Proteome of African green monkey Vero E6 cells one day after SARS-CoV-2 infection at MOI 0.1 (1 to 335 of 670)

Vero E6 cells are a kidney epithelial line from the African green monkey. They cannot make type I interferon, which makes them a standard host for growing SARS-CoV-2. Here the cells were infected with the Italy-INMI1 isolate at a multiplicity of infection of 0.1 and harvested one day later. The work belongs to a time course meant to follow how much viral antigen infected cells produce, for whole-virus vaccine manufacture.

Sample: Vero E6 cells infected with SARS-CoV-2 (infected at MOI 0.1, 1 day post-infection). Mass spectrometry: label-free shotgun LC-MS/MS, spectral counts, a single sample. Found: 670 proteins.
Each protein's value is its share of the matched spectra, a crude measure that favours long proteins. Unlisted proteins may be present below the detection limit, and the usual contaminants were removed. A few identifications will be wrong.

HATPase_c domain-containing protein (HSP90AB1): 4%; Actin, cytoplasmic 1 (A0A0D9S9M0): 3.1%; Tubulin alpha chain (TUBA1A): 2.3%; Uncharacterized protein (HSPA8): 2.2%; 2-phospho-D-glycerate hydro-lyase (ENO1): 2.1%; Plectin (PLEC): 1.9%; Annexin (A0A0D9RI07): 1.8%; 60 kDa chaperonin (HSPD1): 1.8%; Vimentin (VIM): 1.7%; Tubulin beta chain (TUBB2B): 1.7%; Glyceraldehyde-3-phosphate dehydrogenase (A0A0D9RDR4): 1.6%; Elongation factor 1-alpha (EEF1A1): 1.6%; 78 kDa glucose-regulated protein (HSPA5): 1.5%; Pyruvate kinase (A0A0D9SBD1): 1.2%; Uncharacterized protein (MYH9): 1.2%; Histone H4 (H4-16): 1.2%; ATP synthase subunit beta (ATP5F1B): 1.1%; Pyruvate kinase (A0A0D9RMR7): 1.1%; Annexin (ANXA1): 1%.
Uncharacterized protein (FLNA): 1%; 60S ribosomal protein L40 (UBA52): 0.98%; Tr-type G domain-containing protein (EEF2): 0.93%; Peroxiredoxin-1 (PRDX1): 0.92%; Protein disulfide-isomerase A4 (PDIA4): 0.85%; Nucleolin (NCL): 0.81%; AHNAK nucleoprotein (AHNAK): 0.78%; Aldo_ket_red domain-containing protein (A0A0D9RA19): 0.74%; ATP synthase subunit alpha (ATP5F1A): 0.67%; Clathrin heavy chain (CLTC): 0.66%; 40S ribosomal protein S3 (RPS3): 0.62%; Tubulin beta chain (TUBB): 0.61%; Protein disulfide-isomerase (P4HB): 0.56%; Nucleoside diphosphate kinase (NME2): 0.56%; HATPase_c domain-containing protein (HSP90B1): 0.56%; 3-hydroxyacyl-[acyl-carrier-protein] dehydratase (FASN): 0.54%; 14_3_3 domain-containing protein (YWHAZ): 0.53%; Ezrin (EZR): 0.52%; Histone H2B (H2BC5): 0.52%.
75 kDa glucose-regulated protein (HSPA9): 0.51%; Phosphoglycerate kinase (PGK1): 0.51%; Annexin (ANXA5): 0.45%; Fructose-bisphosphate aldolase (ALDOA): 0.42%; CCT-beta (CCT2): 0.41%; Histone H2B (A0A0D9SCL5): 0.41%; TRANSKETOLASE_1 domain-containing protein (TKT): 0.41%; Malate dehydrogenase, mitochondrial (MDH2): 0.4%; Aldedh domain-containing protein (ALDH1A1): 0.39%; Aldo_ket_red domain-containing protein (A0A0D9RAA2): 0.39%; HATPase_c domain-containing protein (HSP90AA1): 0.38%; FERM domain-containing protein (MSN): 0.38%; Chaperonin containing TCP1 subunit 6A (CCT6A): 0.38%; L-lactate dehydrogenase (A0A0D9QY94): 0.38%; Elongation factor 1-gamma (EEF1G): 0.37%; Uncharacterized protein (ACTN4): 0.36%; CCT-theta (CCT8): 0.35%; SERPIN domain-containing protein (SERPINE1): 0.33%; ATP citrate synthase (ACLY): 0.33%.
Heat shock protein family A (Hsp70) member 1B (A0A0D9SD81): 0.33%; Glucose-6-phosphate isomerase (GPI): 0.31%; Peptidyl-prolyl cis-trans isomerase (PPIA): 0.3%; UDP-glucose 6-dehydrogenase (UGDH): 0.3%; Uncharacterized protein (IQGAP1): 0.29%; Histone H3 (H3-3B): 0.29%; Dynein cytoplasmic 1 heavy chain 1 (DYNC1H1): 0.27%; Uncharacterized protein (CCT5): 0.27%; Tubulin beta chain (TUBB4B): 0.26%; Uncharacterized protein (PDIA6): 0.26%; 10 kDa heat shock protein, mitochondrial (A0A0D9RG87): 0.26%; Aldo-keto reductase family 1 member B (AKR1B1): 0.26%; Calreticulin (CALR): 0.26%; Carbonyl reductase 1 (CBR1): 0.26%; L-lactate dehydrogenase (LDHB): 0.25%; RNA helicase (EIF4A1): 0.24%; 60S acidic ribosomal protein P0 (RPLP0): 0.24%; Histone H2A (H2AC4): 0.23%; Ribosomal_L18e/L15P domain-containing protein (A0A0D9SEF0): 0.23%.
GST class-pi (GSTP1): 0.23%; RNA helicase (DHX9): 0.23%; T-complex protein 1 subunit delta (CCT4): 0.23%; C-1-tetrahydrofolate synthase, cytoplasmic (MTHFD1): 0.23%; ATP-dependent DNA helicase 2 subunit 1 (XRCC6): 0.22%; Peptidyl-prolyl cis-trans isomerase (A0A0D9SA62): 0.22%; 15S Mg(2+)-ATPase p97 subunit (VCP): 0.22%; Chloride intracellular channel protein (CLIC4): 0.21%; T-complex protein 1 subunit eta (CCT7): 0.21%; Tubulin alpha chain (TUBA1C): 0.21%; Uncharacterized protein (ACTN1): 0.21%; Annexin (ANXA4): 0.2%; Elongation factor Tu (TUFM): 0.2%; X-ray repair cross-complementing protein 5 (XRCC5): 0.2%; H15 domain-containing protein (H1-4): 0.2%; Rab GDP dissociation inhibitor (GDI2): 0.2%; Protein disulfide-isomerase (PDIA3): 0.19%; Calmodulin 1 (CALM1): 0.19%; Prohibitin (PHB2): 0.19%.
RNA helicase (EIF4A2): 0.19%; CCT-alpha (TCP1): 0.19%; Nucleosome assembly protein 1 like 1 (NAP1L1): 0.18%; 40S ribosomal protein S4 (A0A0D9RFF7): 0.18%; WD_REPEATS_REGION domain-containing protein (RACK1): 0.18%; Uncharacterized protein (TLN1): 0.18%; 60S ribosomal protein L12 (A0A0D9SB72): 0.18%; 40S ribosomal protein S9 (A0A0D9SBN8): 0.18%; Collagen-binding protein (SERPINH1): 0.17%; Ubiquitin-activating enzyme E1 (UBA1): 0.17%; Triosephosphate isomerase (TPI1): 0.17%; Uncharacterized protein (LMNA): 0.17%; Large ribosomal subunit protein uL30 (A0A0D9RMB4): 0.17%; Glucose-6-phosphate 1-dehydrogenase (G6PD): 0.17%; IF rod domain-containing protein (A0A0D9QZV2): 0.16%; 40S ribosomal protein S2 (RPS2): 0.16%; Tyrosine 3-monooxygenase/tryptophan 5-monooxygenase activation protein epsilon (YWHAE): 0.16%; DNA-dependent protein kinase catalytic subunit (PRKDC): 0.16%; CTP synthase (CTPS1): 0.16%.
Peroxiredoxin-6 (PRDX6): 0.16%; Uncharacterized protein (SLC25A6): 0.16%; PPR_long domain-containing protein (A0A0D9RKP7): 0.16%; Histone H2A (H2AZ2): 0.16%; Importin N-terminal domain-containing protein (IPO5): 0.16%; SHSP domain-containing protein (HSPB1): 0.15%; Aminopeptidase (NPEPPS): 0.15%; GTP-binding nuclear protein Ran (RAN): 0.15%; T-complex protein 1 subunit gamma (CCT3): 0.15%; NAC-A/B domain-containing protein (A0A0D9QYA3): 0.15%; Importin N-terminal domain-containing protein (KPNB1): 0.15%; Uncharacterized protein (MYH10): 0.14%; Heterogeneous nuclear ribonucleoprotein H1 (HNRNPH1): 0.14%; Histone H2A (H2AX): 0.14%; Transaldolase (TALDO1): 0.14%; Polypyrimidine tract-binding protein 1 (PTBP1): 0.14%; Ribosomal protein (RPL10A): 0.14%; Uncharacterized protein (VGF): 0.14%; Uncharacterized protein (SF3B3): 0.14%.
Phosphoserine aminotransferase (PSAT1): 0.14%; WD_REPEATS_REGION domain-containing protein (WDR1): 0.14%; Uncharacterized protein (BASP1): 0.14%; RRM domain-containing protein (HNRNPC): 0.14%; Heterogeneous nuclear ribonucleoprotein K (HNRNPK): 0.13%; Nucleophosmin (NPM1): 0.13%; Glutamyl-tRNA synthetase (EPRS1): 0.13%; Integrin beta (ITGB1): 0.13%; Hexokinase (HKDC1): 0.13%; Tropomyosin 3 (TPM3): 0.13%; ATP-dependent 6-phosphofructokinase (PFKP): 0.13%; Microtubule-associated protein (MAP4): 0.13%; Eukaryotic translation initiation factor 3 subunit A (EIF3A): 0.13%; AdoHcyase_NAD domain-containing protein (AHCY): 0.13%; Aldo_ket_red domain-containing protein (A0A0D9RAG5): 0.12%; TIP120 domain-containing protein (CAND1): 0.12%; Chloride intracellular channel protein (CLIC1): 0.12%; Transferrin receptor protein 1 (TFRC): 0.12%; RNA helicase (DHX15): 0.12%.
Eukaryotic translation elongation factor 1 delta (EEF1D): 0.12%; H15 domain-containing protein (H1-5): 0.12%; Glucosidase II alpha subunit (GANAB): 0.12%; 40S ribosomal protein S13 (RPS13): 0.12%; Proteasome activator subunit 2 (PSME2): 0.12%; Chromosome segregation 1-like protein (CSE1L): 0.11%; Dolichyl-diphosphooligosaccharide--protein glycosyltransferase subunit 1 (RPN1): 0.11%; DNA replication licensing factor MCM2 (MCM2): 0.11%; 60S ribosomal protein L6 (A0A0D9SDH4): 0.11%; 40S ribosomal protein S8 (RPS8): 0.11%; Signal transducer and activator of transcription (STAT1): 0.11%; TPR_REGION domain-containing protein (ST13): 0.11%; Ubiquitin carboxyl-terminal hydrolase (UCHL1): 0.11%; Polyadenylate-binding protein (PABPC1): 0.11%; DZF domain-containing protein (A0A0D9S5M6): 0.11%; DNA replication licensing factor MCM7 (MCM7): 0.11%; Uncharacterized protein (HNRNPU): 0.1%; Phosphoglycerate mutase (A0A0D9SA58): 0.1%; 40S ribosomal protein S15a (A0A0D9R6H5): 0.1%.
40S ribosomal protein SA (RPSA): 0.1%; Profilin (PFN1): 0.1%; Solute carrier family 3 member 2 (SLC3A2): 0.1%; eIF-5a domain-containing protein (EIF5A): 0.1%; Helix-destabilizing protein (HNRNPA1): 0.1%; Proteasome subunit alpha type (PSMA7): 0.1%; Alanine--tRNA ligase (AARS): 0.1%; Isoleucyl-tRNA synthetase (IARS1): 0.1%; 40S ribosomal protein S3a (RPS3A): 0.1%; Uncharacterized protein (CKAP4): 0.095%; 60S ribosomal protein L14 (RPL14): 0.095%; Aldo_ket_red domain-containing protein (AKR1A1): 0.095%; 40S ribosomal protein S7 (RPS7): 0.095%; RuvB-like helicase (RUVBL2): 0.095%; PCI domain-containing protein (PSMD3): 0.091%; Calnexin (CANX): 0.091%; Uncharacterized protein (SPTAN1): 0.091%; Alpha-1,4 glucan phosphorylase (PYGL): 0.091%; NAD(P)H quinone dehydrogenase 1 (NQO1): 0.087%.
116 kDa U5 small nuclear ribonucleoprotein component (EFTUD2): 0.087%; 14_3_3 domain-containing protein (YWHAG): 0.087%; 60S ribosomal protein L11 (RPL11): 0.087%; 60S ribosomal protein L6 (A0A0D9SBL0): 0.087%; DEAD box protein 5 (DDX5): 0.087%; Ribosomal protein L15 (RPL15): 0.082%; Phosphoglycerate mutase (PGAM2): 0.082%; Uncharacterized protein (SFPQ): 0.082%; Trifunctional purine biosynthetic protein adenosine-3 (GART): 0.078%; Ribosomal_L18_c domain-containing protein (A0A0D9S6R4): 0.078%; Uncharacterized protein (RPS16): 0.078%; High density lipoprotein binding protein (HDLBP): 0.078%; Uncharacterized protein (ABCB1): 0.078%; Dihydropyrimidinase like 3 (DPYSL3): 0.078%; Citrate synthase (CS): 0.078%; Ribosomal_S7 domain-containing protein (RPS5): 0.078%; Clathrin heavy chain (CLTCL1): 0.078%; 60S ribosomal protein L7a (A0A0D9S9U1): 0.078%; Thioredoxin domain-containing protein (PRDX3): 0.074%.
Valyl-tRNA synthetase (VARS1): 0.074%; RNA helicase (DDX39A): 0.074%; 40S ribosomal protein S19 (RPS19): 0.074%; Uncharacterized protein (FLNB): 0.074%; RNA helicase (DDX39B): 0.074%; Uncharacterized protein (AKAP12): 0.074%; Uncharacterized protein (LMNB2): 0.074%; D-3-phosphoglycerate dehydrogenase (PHGDH): 0.074%; Leucyl-tRNA synthetase (LARS1): 0.074%; Uncharacterized protein (HYOU1): 0.074%; Dolichyl-diphosphooligosaccharide--protein glycosyltransferase 48 kDa subunit (DDOST): 0.074%; Heat shock 110 kDa protein (HSPH1): 0.074%; Tryptophan--tRNA ligase, cytoplasmic (WARS1): 0.074%; Uncharacterized protein (UAP1): 0.074%; 26S proteasome non-ATPase regulatory subunit 2 (PSMD2): 0.074%; Protein S100 (S100A6): 0.069%; Annexin (ANXA11): 0.069%; IF rod domain-containing protein (KRT19): 0.069%; 60S ribosomal protein L8 (RPL8): 0.069%.
Tropomyosin 1 (TPM1): 0.069%; Metavinculin (VCL): 0.069%; Asparagine--tRNA ligase (NARS1): 0.069%; Tubulin-specific chaperone D (TBCD): 0.069%; Eukaryotic translation initiation factor 3 subunit B (EIF3B): 0.069%; Coatomer subunit beta (COPB1): 0.069%; ATP synthase peripheral stalk subunit OSCP (A0A0D9SDT2): 0.069%; Uncharacterized protein (EHD4): 0.069%; DNA helicase (MCM6): 0.069%; Asparagine synthetase [glutamine-hydrolyzing] (ASNS): 0.065%; Cell division control protein 42 homolog (CDC42): 0.065%; PCI domain-containing protein (PSMD11): 0.065%; Uncharacterized protein (TRAP1): 0.065%; Dolichyl-diphosphooligosaccharide--protein glycosyltransferase subunit 2 (RPN2): 0.065%; Proteasome subunit alpha type (PSMA2): 0.065%; Aldo-keto reductase family 1 member C3 (AKR1C3): 0.065%; Prohibitin (A0A0D9S9R0): 0.065%; 60S ribosomal protein L7a (A0A0D9RXA3): 0.065%; Protein kinase domain-containing protein (CDK6): 0.065%.
Malate dehydrogenase (MDH1): 0.065%; Proteasome subunit alpha type (PSMA4): 0.065%; Large ribosomal subunit protein uL3 (A0A0D9SBE5): 0.065%; Uncharacterized protein (ARF4): 0.065%; Small RNA binding exonuclease protection factor La (SSB): 0.065%; AICAR transformylase (A0A0D9RWY2): 0.061%; Uncharacterized protein (RAC1): 0.061%; 60S ribosomal protein L30 (RPL30): 0.061%; Adenylyl cyclase-associated protein (CAP1): 0.061%; Complement component 1 Q subcomponent-binding protein, mitochondrial (C1QBP): 0.061%; Proteasome subunit beta (PSMB3): 0.061%; Uncharacterized protein (FUS): 0.061%; Glutamate dehydrogenase (NAD(P)(+)) (GLUD1): 0.061%; RNA helicase (DDX3Y): 0.061%; Glutaminase (GLS): 0.061%; Heat shock 70 kDa protein 4 (HSPA4): 0.061%; Proteasome subunit beta (PSMB4): 0.061%; Sodium/potassium-transporting ATPase subunit alpha (ATP1A1): 0.061%; Cytochrome P450 family 3 subfamily A member 5 (CYP3A5): 0.056%.
Prohibitin (A0A0D9S405): 0.056%; Formylglycinamide ribonucleotide amidotransferase (PFAS): 0.056%; Uncharacterized protein (PPP2R1A): 0.056%; S10_plectin domain-containing protein (A0A0D9SBL4): 0.056%; 40S ribosomal protein S20 (RPS20): 0.056%; L-lactate dehydrogenase (A0A0D9RUA5): 0.056%; Uncharacterized protein (CROCC): 0.056%; Thioredoxin-disulfide reductase (TXNRD1): 0.056%; Coatomer subunit alpha (COPA): 0.056%; RuvB-like helicase (RUVBL1): 0.056%; 26S proteasome non-ATPase regulatory subunit 1 (PSMD1): 0.056%; 60S ribosomal protein L27 (RPL27): 0.056%; Hypoxanthine phosphoribosyltransferase 1 (HPRT1): 0.056%; Uncharacterized protein (SLC25A5): 0.052%; Uncharacterized protein (PRKAR1A): 0.052%; Phosphoserine phosphatase (PSPH): 0.052%; Histone H2A (H2AC20): 0.052%; 60S ribosomal protein L18a (RPL18A): 0.052%; 60S ribosomal protein L9 (A0A0D9RWJ3): 0.052%.
Uncharacterized protein (SYNCRIP): 0.052%; Cystathionine gamma-lyase (CTH): 0.052%; Large ribosomal subunit protein eL22 (A0A0D9SDY5): 0.052%; Aconitate hydratase, mitochondrial (ACO2): 0.052%; Glucosidase 2 subunit beta (PRKCSH): 0.052%; Integrin_alpha2 domain-containing protein (ITGA3): 0.052%; RNA helicase (A0A0D9R5V2): 0.052%; Spectrin beta chain (SPTBN1): 0.052%; Threonyl-tRNA synthetase (TARS1): 0.052%; Importin N-terminal domain-containing protein (IPO7): 0.052%; Glutamine--fructose-6-phosphate transaminase (isomerizing) (GFPT1): 0.052%; Uncharacterized protein (RPS14): 0.048%; Large ribosomal subunit protein uL3 (A0A0D9SE18): 0.048%; 5'-nucleotidase, cytosolic II (NT5C2): 0.048%; Peptidylprolyl isomerase (FKBP4): 0.048%; Fumarate hydratase, mitochondrial (FH): 0.048%; K Homology domain-containing protein (A0A0D9RXB8): 0.048%; Glutathione hydrolase (A0A0D9REB3): 0.048%; IF rod domain-containing protein (A0A0D9SCP7): 0.048%.
Reticulon (A0A0D9RNM3): 0.048%; Heterogeneous nuclear ribonucleoprotein R (HNRNPR): 0.048%; Phosphoglucomutase 2 (PGM2): 0.048%; Heterogeneous nuclear ribonucleoprotein A/B (A0A0D9S3H8): 0.048%; Importin N-terminal domain-containing protein (XPO1): 0.048%; Aspartate carbamoyltransferase (CAD): 0.048%; Ras-related protein Rab-14 (RAB14): 0.048%; Fibronectin (FN1): 0.048%; Uncharacterized protein (SF3A1): 0.048%; Component 3 of promoter of RISC (TSN): 0.048%; Coatomer subunit gamma (COPG1): 0.048%; Uncharacterized protein (TPM2): 0.048%; 6-phosphogluconolactonase (PGLS): 0.043%; 26S proteasome non-ATPase regulatory subunit 8 (PSMD8): 0.043%; Methyltransf_25 domain-containing protein (A0A0D9S3Y0): 0.043%; Serine hydroxymethyltransferase (SHMT2): 0.043%; Cysteinyl-tRNA synthetase (CARS1): 0.043%; Arginine--tRNA ligase, cytoplasmic (RARS1): 0.043%; Uncharacterized protein (ILF3): 0.043%.
Peptidylprolyl isomerase (FKBP10): 0.043%; Eukaryotic translation initiation factor 2 subunit 1 (EIF2S1): 0.043%; Diadenosine tetraphosphate synthetase (GARS1): 0.043%; Eukaryotic translation initiation factor 3 subunit C (EIF3C): 0.043%; Tubulin alpha chain (TUBA1B): 0.043%; Uncharacterized protein (SLC25A3): 0.043%; Uncharacterized protein (PSME3): 0.043%; Uncharacterized protein (PCBP1): 0.043%; 40S ribosomal protein S6 (RPS6): 0.043%; Uncharacterized protein (SLC7A5): 0.043%; Uncharacterized protein (RAB11B): 0.043%; Glycylpeptide N-tetradecanoyltransferase (NMT1): 0.043%.

The most abundant proteins are those of any cultured cell: actin, tubulins, vimentin and plectin, the chaperones HSP90, HSC70, HSP60 and BiP, and the glycolytic enzymes enolase, GAPDH and pyruvate kinase. The identifications are all monkey proteins, so this list describes the host cell. Values are each protein's share of the sample's spectral counts, not absolute amounts.